Protein differences between Theobroma cacao genotypes ICS 39 and ICS 1 in bean cotyledons

Cocoa bean cotyledons store proteins that seed proteases, such as aspartyl proteases and carboxypeptidases, break down during fermentation into flavour-precursor peptides. Freeze-dried, defatted cotyledons from two cocoa genotypes, ICS 39 and ICS 1, were compared by label-free shotgun proteomics.

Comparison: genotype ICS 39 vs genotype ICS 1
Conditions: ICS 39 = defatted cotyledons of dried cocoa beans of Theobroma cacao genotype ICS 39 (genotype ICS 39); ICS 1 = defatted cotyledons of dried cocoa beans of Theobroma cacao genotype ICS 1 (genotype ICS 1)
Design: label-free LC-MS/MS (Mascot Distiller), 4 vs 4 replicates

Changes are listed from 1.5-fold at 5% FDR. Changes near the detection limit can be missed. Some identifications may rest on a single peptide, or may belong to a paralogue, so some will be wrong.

Of 430 proteins tested, 23 were higher and 15 lower in “ICS 39” than in “ICS 1”.

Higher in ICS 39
Thecc1EG030320t1, Ethylene-forming enzyme	5.2-fold, 4/4 agree
Thecc1EG017184t1, Sulfite oxidase	4.9-fold, 4/4 agree
Thecc1EG004867t1, Acidic endochitinase	3.1-fold, 4/4 agree
Thecc1EG025391t1, Beta-amylase 6	3-fold, 4/4 agree
Thecc1EG030938t1, Cc-nbs-lrr resistance protein	2.9-fold, 4/4 agree
Thecc1EG042578t1, S-adenosyl-L-methionine-dependent methyltransferases superfamily protein	2.6-fold, 4/4 agree
Thecc1EG000245t1, Serine carboxypeptidase S28 family protein	2.5-fold, 4/4 agree
Thecc1EG036604t1, Secretory laccase	2.3-fold, 4/4 agree
Thecc1EG012662t1, 21 kDa seed protein	2.2-fold, 4/4 agree
Thecc1EG012673t1, 21 kDa seed protein	2.2-fold, 4/4 agree
Thecc1EG038258t1, Molybdenum cofactor sulfurase family protein	2.1-fold, 4/4 agree
Thecc1EG029926t1, Larreatricin hydroxylase	2.1-fold, 4/4 agree
Thecc1EG029923t1, Larreatricin hydroxylase	1.9-fold, 4/4 agree
Thecc1EG029925t1, Uncharacterized protein	1.8-fold, 4/4 agree
Thecc1EG042584t1, S-adenosyl-L-methionine-dependent methyltransferases superfamily protein	1.7-fold, 4/4 agree
Thecc1EG006498t1, Basic chitinase	1.7-fold, 4/4 agree
Thecc1EG041153t1, Calmodulin 5	1.6-fold, 4/4 agree
Thecc1EG010298t1, Major latex protein, putative	1.6-fold, 4/4 agree
Thecc1EG041496t1, Stress responsive A/B Barrel Domain	1.6-fold, 4/4 agree
Thecc1EG020788t1, 40S ribosomal protein S15-like	1.6-fold, 4/4 agree
Thecc1EG038931t1, Xyloglucan endotransglycosylase 6	1.5-fold, 4/4 agree
Thecc1EG000440t1, Aminopeptidase P1	1.5-fold, 4/4 agree
Thecc1EG039309t1, GDSL-like Lipase/Acylhydrolase superfamily protein, putative	1.5-fold, 4/4 agree

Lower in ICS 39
Thecc1EG036433t1, HSP20-like chaperones superfamily protein	2.7-fold, 4/4 agree
Thecc1EG027146t1, HSP20-like chaperones superfamily protein	2.3-fold, 4/4 agree
Thecc1EG037345t1, 17.6 kDa class II heat shock protein	2.2-fold, 4/4 agree
Thecc1EG020604t1, Primary amine oxidase	2.1-fold, 4/4 agree
Thecc1EG036938t1, Aldolase-type TIM barrel family protein	1.9-fold, 4/4 agree
Thecc1EG014591t1, Malate synthase, glyoxysomal	1.9-fold, 4/4 agree
Thecc1EG025479t1, RNA-binding family protein	1.7-fold, 4/4 agree
Thecc1EG012037t1, Aldehyde dehydrogenase family 2 member B4	1.6-fold, 4/4 agree
Thecc1EG006471t1, Flavin-dependent monooxygenase 1	1.6-fold, 4/4 agree
Thecc1EG037776t1, Hexokinase 1	1.6-fold, 4/4 agree
Thecc1EG021820t1, Tau class glutathione transferase GSTU45	1.6-fold, 4/4 agree
Thecc1EG011347t1, Aconitase 3	1.6-fold, 4/4 agree
Thecc1EG020603t2, Primary amine oxidase	1.5-fold, 4/4 agree
Thecc1EG014683t1, Hydroxysteroid dehydrogenase 1	1.5-fold, 4/4 agree
Thecc1EG006835t1, Dehydrin LEA	1.5-fold, 4/4 agree

Compared with ICS 1, ICS 39 beans have more ethylene-forming enzyme (an ACC oxidase), sulfite oxidase, chitinases and a serine carboxypeptidase of the S28 family. Several small heat shock proteins and two primary amine oxidases are lower in ICS 39. The trees may also have differed in where and how they were grown, so not every difference need be genetic.